Cricetulus griseus Calm1 (Calmodulin) [A0A061HUH1]

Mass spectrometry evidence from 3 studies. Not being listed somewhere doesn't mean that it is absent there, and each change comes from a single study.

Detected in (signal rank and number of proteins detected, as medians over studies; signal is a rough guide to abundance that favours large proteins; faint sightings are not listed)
- CHO cells [rank 17 of 1100 (1 study)]
- V79 cells [rank 1300 of 2200 (1 study)]

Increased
- late death phase vs logarithmic phase — CHO-K1 suspension cells from bioreactor cultures — 11× (n=2)